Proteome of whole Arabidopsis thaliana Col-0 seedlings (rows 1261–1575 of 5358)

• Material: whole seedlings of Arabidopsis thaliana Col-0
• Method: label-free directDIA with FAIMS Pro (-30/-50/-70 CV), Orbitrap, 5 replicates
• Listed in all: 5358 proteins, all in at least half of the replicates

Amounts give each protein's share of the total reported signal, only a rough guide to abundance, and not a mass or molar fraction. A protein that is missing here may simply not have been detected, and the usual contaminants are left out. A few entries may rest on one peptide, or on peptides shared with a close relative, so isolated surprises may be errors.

Translation factor GUF1 homolog, chloroplastic (At5g08650) [Q9FNM5]: 110 ppm; wound-responsive protein-like protein (At3g07230) [AT3G07230]: 110 ppm; Thylakoid lumenal 15.0 kDa protein 2, chloroplastic (At5g52970) [Q9LVV5]: 110 ppm; Beta carbonic anhydrase 5, chloroplastic (BCA5) [Q94CE3]: 110 ppm; Ferredoxin--NADP reductase, root isozyme 1, chloroplastic (RFNR1) [Q9M0V6]: 110 ppm; Bifunctional inhibitor/lipid-transfer protein/seed storage 2S albumin superfamily protein (AT4G22513): 110 ppm; Heme oxygenase 1, chloroplastic (HO1) [O48782]: 110 ppm; Enolase 1, chloroplastic (ENO1) [Q9C9C4]: 110 ppm; Polyadenylate-binding protein 4 (PAB4) [O22173]: 110 ppm; eukaryotic translation initiation factor 2 gamma subunit (AT1G04170): 110 ppm; Zinc finger AN1 and C2H2 domain-containing stress-associated protein 13 (SAP13) [Q9SCM4]: 110 ppm; Probable beta-D-xylosidase 7 (BXL7) [Q9SGZ5]: 110 ppm; Patellin-4 (PATL4) [Q94C59]: 110 ppm; Probable 2-oxoacid dependent dioxygenase (GSL-OH) [Q9SKK4]: 110 ppm; Peroxidase 3 (PER3) [O23044]: 110 ppm; Calcium-dependent protein kinase 3 (CPK3) [Q42479]: 110 ppm; transmembrane/coiled-coil protein (Protein of unknown function DUF106%2C transmembrane) (At5g06660) [AT5G06660]: 110 ppm; Expansin-A3 (EXPA3) [O80932]: 110 ppm; Transmembrane 9 superfamily member 3 (TMN3) [Q9ZPS7]: 110 ppm; Protein REDUCED CHLOROPLAST COVERAGE 1 (REC1) [F4HS99]: 110 ppm; Small COPII coat GTPase SAR1A (SAR1A) [O04834]: 110 ppm; Aldo-keto reductase family 4 member C8 (AKR4C8) [O80944]: 110 ppm; Heat shock protein 90-6, mitochondrial (HSP90-6) [F4JFN3]: 110 ppm; Prohibitin-1, mitochondrial (PHB1) [O49460]: 110 ppm; Peptidyl-prolyl cis-trans isomerase CYP19-3 (CYP19-3) [Q38867]: 110 ppm; Large ribosomal subunit protein eL34y (RPL34B) [Q9FE65]: 110 ppm.
Ferritin-1, chloroplastic (FER1) [Q39101]: 110 ppm; Dihydrolipoyllysine-residue acetyltransferase component 3 of pyruvate dehydrogenase complex, mitochondrial (At1g54220) [Q5M729]: 110 ppm; 4-hydroxy-tetrahydrodipicolinate synthase 2, chloroplastic (DHDPS2) [Q9FVC8]: 110 ppm; Nucleosome assembly protein 1;2 (NAP1;2) [Q9ZUP3]: 110 ppm; Serine/threonine-protein phosphatase 2A 65 kDa regulatory subunit A beta isoform (PP2AA2) [Q38950]: 110 ppm; cell wall integrity/stress response component (At5g66090) [AT5G66090]: 110 ppm; Uncharacterized protein (AT2G21385): 110 ppm; Pyrophosphate--fructose 6-phosphate 1-phosphotransferase subunit alpha 2 (PFP-ALPHA2) [Q9C9K3]: 110 ppm; Bifunctional riboflavin biosynthesis protein RIBA 1, chloroplastic (RIBA1) [P47924]: 110 ppm; Probable NADH dehydrogenase [ubiquinone] 1 alpha subcomplex subunit 12 (At3g03100) [Q9M9M9]: 110 ppm; Protein translocase subunit SECA1, chloroplastic (SECA1) [Q9SYI0]: 110 ppm; Aldehyde dehydrogenase family 2 member C4 (ALDH2C4) [Q56YU0]: 110 ppm; Reticulon-like protein B1 (RTNLB1) [Q9SUR3]: 110 ppm; Very-long-chain 3-oxoacyl-CoA reductase 1 (KCR1) [Q8L9C4]: 110 ppm; Glucan endo-1,3-beta-glucosidase 10 (At5g42100) [Q9FHX5]: 110 ppm; Fatty-acid-binding protein 3, chloroplastic (FAP3) [Q9C8L2]: 110 ppm; Nascent polypeptide-associated complex subunit beta (At1g73230) [Q9CAT7]: 110 ppm; Phosphoserine aminotransferase 1, chloroplastic (PSAT1) [Q96255]: 110 ppm; Galactokinase (GAL1) [Q9SEE5]: 110 ppm; oxidoreductase%2C zinc-binding dehydrogenase family protein (AT4G21580): 110 ppm; Spermidine synthase 2 (SPDSYN2) [O48661]: 110 ppm; NAD(P)H-quinone oxidoreductase subunit 1, chloroplastic (ndhA) [Q37165]: 110 ppm; Beta-amylase 3, chloroplastic (BAM3) [O23553]: 110 ppm; microsomal glutathione s-transferase (AT1G65820): 110 ppm; Methionine--tRNA ligase, cytoplasmic (At4g13780) [Q9SVN5]: 110 ppm; 4-alpha-glucanotransferase DPE2 (DPE2) [Q8RXD9]: 110 ppm.
Tryptophan synthase beta chain 2, chloroplastic (TSB2) [P25269]: 110 ppm; Photosynthetic NDH subunit of subcomplex B 2, chloroplastic (PNSB2) [Q94AQ8]: 110 ppm; 6-phosphogluconate dehydrogenase, decarboxylating 2 (PGD2) [Q9FWA3]: 110 ppm; Beta-ketoacyl-[acyl-carrier-protein] synthase III, chloroplastic (At1g62640) [P49243]: 110 ppm; Synaptotagmin-1 (SYT1) [Q9SKR2]: 110 ppm; Glutathione S-transferase DHAR3, chloroplastic (DHAR3) [Q8LE52]: 110 ppm; Serine/threonine protein phosphatase 2A regulatory subunit B''beta (B''BETA/B''GAMMA) [Q5QIT3]: 110 ppm; Bifunctional purple acid phosphatase 26 (PAP26) [Q949Y3]: 110 ppm; Chorismate synthase, chloroplastic (EMB1144) [P57720]: 110 ppm; Single-stranded DNA-binding protein WHY1, chloroplastic (WHY1) [Q9M9S3]: 110 ppm; Succinate dehydrogenase subunit 5, mitochondrial (SDH5) [Q9SX77]: 110 ppm; Acetyl-coenzyme A carboxylase carboxyl transferase subunit beta, chloroplastic (accD) [P56765]: 110 ppm; Leucine-rich repeat (LRR) family protein (AT1G33600): 110 ppm; Peptidyl-prolyl cis-trans isomerase FKBP18, chloroplastic (FKBP18) [Q9LM71]: 110 ppm; 65-kDa microtubule-associated protein 1 (MAP65-1) [Q9FLP0]: 110 ppm; Glutathione synthetase, chloroplastic (GSH2) [P46416]: 110 ppm; Eukaryotic initiation factor 4A-III homolog (EIF4A3) [Q94A52]: 110 ppm; Glutaredoxin-C2 (GRXC2) [Q9FNE2]: 110 ppm; Glycerophosphodiester phosphodiesterase GDPDL4 (GDPDL4) [Q9FJ62]: 110 ppm; ATP sulfurylase 2 (APS2) [Q43870]: 110 ppm; Protein REDUCED CHLOROPLAST COVERAGE 2 (REC2) [F4JKH6]: 110 ppm; Diaminopimelate decarboxylase 2, chloroplastic (LYSA2) [Q94A94]: 110 ppm; initiation factor 4F subunit (DUF1350) (At3g43540) [AT3G43540]: 110 ppm; Protein CLMP1 (CLMP1) [O48802]: 110 ppm; Rubredoxin-like superfamily protein (At5g51010) [AT5G51010]: 110 ppm; Protein DJ-1 homolog D (DJ1D) [Q9M8R4]: 110 ppm.
DNAJ heat shock N-terminal domain-containing protein (AT4G39150): 110 ppm; 15-cis-phytoene desaturase, chloroplastic/chromoplastic (PDS) [Q07356]: 110 ppm; 14-3-3-like protein GF14 upsilon (GRF5) [P42645]: 110 ppm; Small ribosomal subunit protein RACK1x (RACK1C) [Q9LV28]: 110 ppm; Flavonol 3-O-glucosyltransferase (UGT78D2) [Q9LFJ8]: 110 ppm; NADPH-dependent thioredoxin reductase 3 (NTRC) [O22229]: 110 ppm; Small COPII coat GTPase SAR1B (SAR1B) [Q01474]: 110 ppm; Glutathione S-transferase U27 (GSTU27) [Q9LZG7]: 110 ppm; Large ribosomal subunit protein eL24z (RPL24A) [Q42347]: 110 ppm; ABC transporter I family member 6, chloroplastic (ABCI6) [Q9CAF5]: 110 ppm; Thioredoxin F2, chloroplastic (At5g16400) [Q9XFH9]: 110 ppm; Nicotinamide adenine dinucleotide transporter 2, mitochondrial (NDT2) [Q8RWA5]: 110 ppm; Glycylpeptide N-tetradecanoyltransferase 1 (NMT1) [Q9LTR9]: 110 ppm; Insulin-degrading enzyme-like 1, peroxisomal (PXM16) [O22941]: 110 ppm; Co-chaperone GrpE family protein (AT5G17710.1): 110 ppm; Signal recognition particle 43 kDa protein, chloroplastic (CAO) [O22265]: 110 ppm; Valine--tRNA ligase, mitochondrial 1 (TWN2) [P93736]: 110 ppm; Chloroplastic import inner membrane translocase subunit HP30-1 (HP30-1) [Q9SCK3]: 110 ppm; Calmodulin-7 (CAM7/CAM6) [P59220]: 110 ppm; V-type proton ATPase subunit d1 (VHA-d1) [Q9LJI5]: 110 ppm; Serine/threonine-protein kinase SRK2G (SRK2G/SRK2H) [P43292]: 100 ppm; 26S proteasome regulatory subunit 7 homolog A (RPT1A) [Q9SSB5]: 100 ppm; Indole glucosinolate O-methyltransferase 5 (IGMT5) [Q9SRD4]: 100 ppm; DPP6 amino-terminal domain protein (At1g21670) [AT1G21670]: 100 ppm; FAD/NAD(P)-binding oxidoreductase family protein (At1g57770) [AT1G57770]: 100 ppm; Acid beta-fructofuranosidase 3, vacuolar (BFRUCT3) [Q43348]: 100 ppm.
5-oxoprolinase 1 (OXP1) [Q9FIZ7]: 100 ppm; Pollen Ole e 1 allergen and extensin family protein (At3g16670) [AT3G16670]: 100 ppm; Large ribosomal subunit protein P1w (RPP1A) [Q8LCW9]: 100 ppm; SPFH/Band 7/PHB domain-containing membrane-associated protein family (At4g27585) [AT4G27585]: 100 ppm; Early nodulin-like protein 14 (ENODL14) [Q9SK27]: 100 ppm; Adenine nucleotide alpha hydrolases-like superfamily protein (AT3G11930): 100 ppm; Protein TIC 20-v, chloroplastic (TIC20-V) [Q9FM67]: 100 ppm; Leucine--tRNA ligase, cytoplasmic (At1g09620) [F4I116]: 100 ppm; Superoxide dismutase [Mn] 1, mitochondrial (MSD1) [O81235]: 100 ppm; Polyadenylate-binding protein 8 (PAB8) [Q9FXA2]: 100 ppm; Cytochrome P450 83A1 (CYP83A1) [P48421]: 100 ppm; Stress-induced protein KIN2 (KIN2) [P31169]: 100 ppm; ribosomal RNA small subunit methyltransferase J (AT5G08540.1): 100 ppm; GTP-binding protein-like protein (AT1G56050.1): 100 ppm; Beta-adaptin-like protein B (BETAB-AD) [Q9SUS3]: 100 ppm; Fasciclin-like arabinogalactan protein 13 (FLA13) [Q9FFH6]: 100 ppm; phosphoglucomutase%2C putative / glucose phosphomutase (At1g70820) [AT1G70820]: 100 ppm; Pentatricopeptide repeat-containing protein At1g02150 (At1g02150) [Q8LPS6]: 100 ppm; Putative ALA-interacting subunit 4 (ALIS4/ALIS3/ALIS5/…) [Q9SA35]: 100 ppm; Translation elongation factor EF1A/initiation factor IF2gamma family protein (AT1G18070): 100 ppm; Glyceraldehyde-3-phosphate dehydrogenase GAPCP1, chloroplastic (GAPCP1) [Q9SAJ6]: 100 ppm; Small ribosomal subunit protein bTHXc (RPS31) [O80439]: 100 ppm; Phenylalanine ammonia-lyase 2 (PAL2) [P45724]: 100 ppm; Protein FATTY ACID EXPORT 2, chloroplastic (FAX2) [Q94A32]: 100 ppm; Thioredoxin family protein (AT5G03880.1): 100 ppm; Adenine nucleotide alpha hydrolases-like superfamily protein (At2g21620) [AT2G21620]: 100 ppm.
Single-stranded DNA-binding protein WHY3, chloroplastic (WHY3) [Q66GR6]: 100 ppm; Peptidyl-prolyl cis-trans isomerase FKBP16-1, chloroplastic (FKBP16-1) [Q944B0]: 100 ppm; 14-3-3-like protein G-BOX factor 14 kappa (GRF8) [P48348]: 100 ppm; UDP-glycosyltransferase 75B1 (UGT75B1) [Q9LR44]: 100 ppm; monopolar spindle protein (DUF1138) (AT4G00860.1): 100 ppm; Vesicle-associated membrane protein 722 (VAMP722) [P47192]: 100 ppm; Glycerol-3-phosphate 2-O-acyltransferase 4 (GPAT4) [Q9LMM0]: 100 ppm; Large ribosomal subunit protein P1y (RPP1C) [Q8LEQ0]: 100 ppm; Importin subunit alpha-1 (IMPA1) [Q96321]: 100 ppm; Nodulin-related protein 2 (At1g13930) [Q9XI93]: 100 ppm; Ubiquitin-conjugating enzyme E2 36 (UBC36) [Q9FZ48]: 100 ppm; ATP-dependent 6-phosphofructokinase 7 (PFK7) [Q9C5J7]: 100 ppm; UDP-glycosyltransferase 74D1 (UGT74D1) [Q9SKC5]: 100 ppm; Bifunctional aspartate aminotransferase and glutamate/aspartate-prephenate aminotransferase (PAT) [Q9SIE1]: 100 ppm; plant/protein%2C putative (DUF3411) (At5g24690) [AT5G24690]: 100 ppm; PTI1-like tyrosine-protein kinase 1 (PTI11) [Q8H1G6]: 100 ppm; Protein ASPARTIC PROTEASE IN GUARD CELL 1 (ASPG1) [Q9LS40]: 99 ppm; HAD superfamily%2C subfamily IIIB acid phosphatase (AT4G29260.1): 99 ppm; Chlorophyll a-b binding protein CP29.3, chloroplastic (LHCB4.3) [Q9S7W1]: 99 ppm; Protein COFACTOR ASSEMBLY OF COMPLEX C SUBUNIT B CCB1, chloroplastic (CCB1) [Q9LSE4]: 99 ppm; D-amino-acid transaminase, chloroplastic (DAAT) [Q8L493]: 99 ppm; Protein TIC 22, chloroplastic (TIC22) [Q9SZB2]: 99 ppm; Coatomer subunit alpha-2 (At2g21390) [Q9SJT9]: 99 ppm; Peptidase M20/M25/M40 family protein (AT4G38220): 99 ppm; Indole-3-glycerol phosphate synthase, chloroplastic (IGPS) [P49572]: 99 ppm; NAD(P)-binding Rossmann-fold superfamily protein (At4g13180) [AT4G13180]: 99 ppm.
Serine/arginine-rich splicing factor RSZ22 (RSZ22) [O81126]: 99 ppm; Omega-6 fatty acid desaturase, chloroplastic (FAD6) [P46312]: 99 ppm; Transmembrane 9 superfamily member 2 (TMN2) [Q940S0]: 98 ppm; 3-isopropylmalate dehydratase small subunit 2 (SSU2) [Q9ZW84]: 98 ppm; S-alkyl-thiohydroximate lyase SUR1 (SUR1) [Q9SIV0]: 98 ppm; Beta-hexosaminidase 3 (HEXO3) [Q8L7S6]: 98 ppm; Farnesyl pyrophosphate synthase 1, mitochondrial (FPS1) [Q09152]: 98 ppm; Translocase of chloroplast 33, chloroplastic (TOC33) [O23680]: 98 ppm; Aminopeptidase P1 (APP1) [F4JQH3]: 98 ppm; transmembrane protein%2C putative (DUF1118) (AT1G74730.1): 98 ppm; Serine protease SPPA, chloroplastic (SPPA) [Q9C9C0]: 98 ppm; Protein SIEVE ELEMENT OCCLUSION B (SEOB) [Q9SS87]: 98 ppm; A-kinase anchor-like protein (AT5G40450): 98 ppm; Uncharacterized protein At1g32220, chloroplastic (At1g32220) [Q9FVR6]: 97 ppm; S-adenosyl-L-methionine-dependent methyltransferases superfamily protein (AT1G55450): 97 ppm; Cytochrome c oxidase subunit 6a, mitochondrial (COX6A) [Q9T070]: 97 ppm; Probable carotenoid cleavage dioxygenase 4, chloroplastic (CCD4) [O49675]: 97 ppm; Photosystem I chlorophyll a/b-binding protein 6, chloroplastic (LHCA6) [Q8LCQ4]: 97 ppm; Mannose-1-phosphate guanylyltransferase 1 (CYT1) [O22287]: 97 ppm; RNA-binding (RRM/RBD/RNP motifs) family protein (At2g33410) [AT2G33410]: 97 ppm; Cytochrome P450 98A3 (CYP98A3) [O22203]: 97 ppm; N-terminal acetyltransferase A complex auxiliary subunit NAA15 (NAA15) [Q8VZM1]: 97 ppm; Pyridoxamine 5'-phosphate oxidase family protein (AT2G04690): 97 ppm; DNA-directed RNA polymerase subunit alpha (rpoA) [P56762]: 97 ppm; Protein prenylyltransferase superfamily protein (AT3G04830): 97 ppm; SNF1-related protein kinase regulatory subunit gamma-1 (KING1) [Q8LBB2]: 96 ppm.
Histidine--tRNA ligase, cytoplasmic (At3g02760) [F4IYF8]: 96 ppm; Dormancy-associated protein homolog 1 (DRMH1) [P93017]: 96 ppm; Phosphoenolpyruvate carboxylase family protein (AT1G21440): 96 ppm; Proteasome component (PCI) domain protein (At3g02200) [AT3G02200]: 96 ppm; Ubiquitin C-terminal hydrolase 12 (UBP12) [Q9FPT1]: 96 ppm; NADH dehydrogenase [ubiquinone] iron-sulfur protein 8-A, mitochondrial (At1g79010) [Q42599]: 96 ppm; Protein TRIGALACTOSYLDIACYLGLYCEROL 3, chloroplastic (TGD3) [Q9AT00]: 96 ppm; Phosphoinositide phosphatase SAC7 (SAC7) [Q9C5G5]: 96 ppm; Non-specific lipid-transfer protein 2 (LTP2) [Q9S7I3]: 95 ppm; Zinc-binding dehydrogenase family protein (AT1G26320): 95 ppm; Probable aquaporin PIP2-6 (PIP2-6) [Q9ZV07]: 95 ppm; Probable mitochondrial-processing peptidase subunit alpha-2, chloroplastic/mitochondrial (MPPalpha2) [O04308]: 95 ppm; Ferritin-3, chloroplastic (FER3) [Q9LYN2]: 95 ppm; ATPase GET3B (GET3B) [A1L4Y1]: 95 ppm; Phototropin-1 (PHOT1) [O48963]: 95 ppm; Probable methyltransferase PMT24 (At1g29470) [Q6NPR7]: 95 ppm; isopentenyl-diphosphate delta-isomerase (AT5G55610): 95 ppm; Alternative NAD(P)H-ubiquinone oxidoreductase C1, chloroplastic/mitochondrial (NDC1) [Q8GXR9]: 95 ppm; Acyl-coenzyme A oxidase 3, peroxisomal (ACX3) [P0CZ23]: 95 ppm; Cytochrome B5 isoform D (CYTB5-D) [Q9ZWT2]: 95 ppm; Alanine--tRNA ligase, chloroplastic/mitochondrial (EMB86) [Q9FFC7]: 95 ppm; NADH-ubiquinone oxidoreductase (AT4G16450.1): 95 ppm; Uncharacterized protein At4g28025 (AT4G28025): 95 ppm; Vacuolar protein sorting-associated protein 35A (VPS35A) [Q7X659]: 95 ppm; Translation initiation factor IF-2, chloroplastic (At1g17220) [Q9SHI1]: 95 ppm; Glutamyl-tRNA(Gln) amidotransferase subunit A, chloroplastic/mitochondrial (GATA) [Q9LI77]: 95 ppm.
Glutathione S-transferase U13 (GSTU13) [Q9FUS6]: 95 ppm; ADP-ribosylation factor GTPase-activating protein AGD5 (AGD5) [Q9FL69]: 94 ppm; Protein argonaute 1 (AGO1) [O04379]: 94 ppm; Phosphoglucan phosphatase DSP4, chloroplastic (DSP4) [Q9FEB5]: 94 ppm; transmembrane protein%2C putative (Protein of unknown function%2C DUF538) (At3g07460) [AT3G07460]: 94 ppm; Aquaporin TIP2-3 (TIP2-3) [Q9FGL2]: 94 ppm; Serine carboxypeptidase S28 family protein (AT4G36195): 94 ppm; Glutamyl-tRNA(Gln) amidotransferase subunit B, chloroplastic/mitochondrial (GATB) [Q9FV81]: 94 ppm; Ultraviolet-B receptor UVR8 (UVR8) [Q9FN03]: 94 ppm; Plastidal glycolate/glycerate translocator 1, chloroplastic (PLGG1) [Q9FVQ4]: 93 ppm; Nucleosome assembly protein 1;1 (NAP1;1) [Q9SZI2]: 93 ppm; Glutamine synthetase cytosolic isozyme 1-1 (GLN1-1) [Q56WN1]: 93 ppm; DExH-box ATP-dependent RNA helicase DExH12 (BRR2A) [Q9SYP1]: 93 ppm; Putative MO25-like protein At4g17270 (At4g17270/At5g47540) [Q9M0M4]: 93 ppm; Pre-mRNA-processing factor 19 homolog 2 (PRP19B) [O22785]: 93 ppm; Proliferating cellular nuclear antigen 1 (PCNA) [Q9M7Q7]: 93 ppm; Galactose oxidase/kelch repeat superfamily protein (AT3G07720.1): 93 ppm; Delta-1-pyrroline-5-carboxylate synthase A (P5CSA) [P54887]: 93 ppm; Pentatricopeptide repeat-containing protein At1g32415, mitochondrial (PCMP-E56) [P0C7R0]: 93 ppm; bacterial trigger factor (AT2G30695): 93 ppm; Stearoyl-[acyl-carrier-protein] 9-desaturase 7, chloroplastic (FAB2) [O22832]: 93 ppm; alpha/beta-Hydrolases superfamily protein (At3g23600) [AT3G23600]: 92 ppm; Small ribosomal subunit protein uS10y (RPS20B) [Q9STY6]: 92 ppm; Vacuolar protein sorting-associated protein 32 homolog 1 (VPS32.1) [O82197]: 92 ppm; Carotenoid 9,10(9',10')-cleavage dioxygenase 1 (CCD1) [O65572]: 92 ppm; Photosystem I assembly protein Ycf3 (ycf3) [P61843]: 92 ppm.
RmlC-like cupins superfamily protein (At1g07750) [AT1G07750]: 92 ppm; Methionine aminotransferase BCAT4 (BCAT4) [Q9LE06]: 92 ppm; COP9 signalosome complex subunit 3 (CSN3) [Q8W575]: 92 ppm; Peptidyl-prolyl cis-trans isomerase FKBP19, chloroplastic (FKBP19) [Q9LYR5]: 91 ppm; Alpha-amylase 3, chloroplastic (AMY3) [Q94A41]: 91 ppm; 10 kDa chaperonin 1, chloroplastic (CPN10-1) [Q9M1C2]: 91 ppm; RNA-binding protein Y14 (Y14) [F4I9J7]: 91 ppm; Isopentenyl-diphosphate Delta-isomerase I, chloroplastic (IPP1) [Q38929]: 91 ppm; Protein PLASTID TRANSCRIPTIONALLY ACTIVE 7 (PTAC7) [Q8VZV9]: 91 ppm; ATPase GET3A (GET3A) [Q949M9]: 91 ppm; NAD(P)-linked oxidoreductase superfamily protein (At2g27680) [AT2G27680]: 91 ppm; Probable cysteine protease RD21B (RD21B) [Q9FMH8]: 91 ppm; Thioredoxin-like protein Clot (At5g42850) [Q9FMN4]: 91 ppm; Peroxisomal 2,4-dienoyl-CoA reductase [(3E)-enoyl-CoA-producing] (At3g12800) [Q9LTV6]: 91 ppm; Large ribosomal subunit protein eL19x (RPL19A) [Q9SRX2]: 90 ppm; Ubiquitin carboxyl-terminal hydrolase 6 (UBP6) [Q949Y0]: 90 ppm; Nuclear transport factor 2B (NTF2B) [Q9C7F5]: 90 ppm; Rhodanese/Cell cycle control phosphatase superfamily protein (At3g59780) [AT3G59780]: 90 ppm; Amidase 1 (AMI1) [Q9FR37]: 90 ppm; alpha/beta-Hydrolases superfamily protein (AT3G47560): 90 ppm; Protein transport protein SEC24 A (SEC24A) [Q9SFU0]: 90 ppm; Proton pump-interactor 1 (PPI1) [O23144]: 90 ppm; CBS domain-containing protein CBSCBSPB3 (CBSCBSPB3) [Q9LF97]: 90 ppm; UDP-sulfoquinovose synthase, chloroplastic (SQD1) [O48917]: 90 ppm; Serine carboxypeptidase-like 26 (SCPL26) [Q9ZQQ0]: 90 ppm; Protein STRICTOSIDINE SYNTHASE-LIKE 8 (SSL8) [Q9M1J7]: 89 ppm.
Alanine--glyoxylate aminotransferase 2 homolog 1, mitochondrial (AGT2) [Q940M2]: 89 ppm; Long chain acyl-CoA synthetase 2 (LACS2) [Q9XIA9]: 89 ppm; Phospho-2-dehydro-3-deoxyheptonate aldolase 1, chloroplastic (DHS1) [P29976]: 89 ppm; Acid beta-fructofuranosidase 4, vacuolar (BFRUCT4) [Q39041]: 89 ppm; Laccase-7 (LAC7) [Q9SR40]: 89 ppm; Large ribosomal subunit protein eL31x (RPL31C) [P51420]: 89 ppm; Small ribosomal subunit protein uS11y (RPS14B) [Q9CAX6]: 89 ppm; Binding partner of ACD11 1 (BPA1) [Q9LFD5]: 89 ppm; Fumarylacetoacetase (FAH) [Q8RW90]: 88 ppm; Importin beta-like SAD2 homolog (At3g59020) [F4J738]: 88 ppm; UDP-glycosyltransferase 75D1 (UGT75D1) [O23406]: 88 ppm; beta-carotene isomerase D27 (AT1G64680): 88 ppm; Probable carboxylesterase 12 (CXE12) [Q9SMN0]: 88 ppm; FAM210B-like protein%2C putative (DUF1279) (At2g27290) [AT2G27290]: 88 ppm; Large ribosomal subunit protein bL35c (RPL35) [Q8VZ55]: 88 ppm; Adenine nucleotide alpha hydrolases-like superfamily protein (At3g17020) [AT3G17020]: 88 ppm; HAD superfamily%2C subfamily IIIB acid phosphatase (At1g04040) [AT1G04040]: 88 ppm; Arginine biosynthesis bifunctional protein ArgJ, chloroplastic (At2g37500) [Q9ZUR7]: 88 ppm; Small ribosomal subunit protein bS6c (RPS6) [Q8VY91]: 88 ppm; Inositol-3-phosphate synthase isozyme 2 (IPS2) [Q38862]: 88 ppm; 3'(2'),5'-bisphosphate nucleotidase 1 (SAL1) [Q42546]: 88 ppm; WAS/WASL-interacting family protein (AT1G55160): 88 ppm; Large ribosomal subunit protein uL1y (RPL10AB) [P59230]: 88 ppm; ER membrane protein complex subunit-like protein (AT1G65270): 88 ppm; Cation/H(+) antiporter 16 (CHX16) [Q1HDT3]: 88 ppm; D-3-phosphoglycerate dehydrogenase 3, chloroplastic (PGDH3) [Q9LT69]: 87 ppm.
Dynamin-2B (DRP2B) [Q9LQ55]: 87 ppm; Adenine nucleotide alpha hydrolases-like superfamily protein (At2g47710) [AT2G47710]: 87 ppm; Heat shock protein 90-1 (HSP90-1) [P27323]: 87 ppm; 4-hydroxy-3-methylbut-2-enyl diphosphate reductase, chloroplastic (ISPH) [Q94B35]: 87 ppm; Equilibrative nucleotide transporter 1 (ENT1) [Q8VXY7]: 87 ppm; Gamma-glutamyl hydrolase 2 (GGH2) [O65355]: 87 ppm; Protein phosphatase 2C 57 (PPH1) [P49599]: 87 ppm; Hexokinase-2 (HXK2) [P93834]: 87 ppm; Tubulin binding cofactor C domain-containing protein (At3g57890) [AT3G57890]: 87 ppm; Subtilisin-like protease SBT1.7 (SBT1.7) [O65351]: 87 ppm; Rhodanese-like domain-containing protein 10 (STR10) [Q9SR92]: 87 ppm; Protein STRICTOSIDINE SYNTHASE-LIKE 4 (SSL4) [Q9SD07]: 87 ppm; Peroxisomal acyl-coenzyme A oxidase 1 (ACX1) [O65202]: 87 ppm; Small ribosomal subunit protein uS14c (rps14) [P56804]: 86 ppm; Hypersensitive-induced response protein 3 (HIR3) [Q9SRH6]: 86 ppm; Defensin-like protein 197 (ATTI6) [O22869]: 86 ppm; DUF1995 domain protein%2C putative (DUF1995) (AT5G27560): 86 ppm; Isoflavone reductase homolog P3 (At1g75280) [P52577]: 86 ppm; Putative lipid-binding protein At4g00165 (At4g00165) [Q8RW93]: 86 ppm; Thioesterase superfamily protein (At5g10160) [AT5G10160]: 86 ppm; Glutamine synthetase cytosolic isozyme 1-3 (GLN1-3) [Q9LVI8]: 86 ppm; Peptidyl-prolyl cis-trans isomerase FKBP16-3, chloroplastic (FKBP16-3) [O22870]: 86 ppm; RNA-binding (RRM/RBD/RNP motifs) family protein (AT4G09040): 86 ppm; Adenine nucleotide transporter BT1, chloroplastic/mitochondrial (BT1) [Q9SUV1]: 86 ppm; DENN domain and WD repeat-containing protein SCD1 (SCD1) [Q8RXA7]: 85 ppm; saposin B domain-containing protein (At3g51730) [AT3G51730]: 85 ppm.
rRNA 2'-O-methyltransferase fibrillarin 1 (FIB1) [Q9FEF8]: 85 ppm; Actin-interacting protein 1-2 (AIP1-2) [Q9LV35]: 85 ppm; Aldolase-type TIM barrel family protein (AT5G64250): 85 ppm.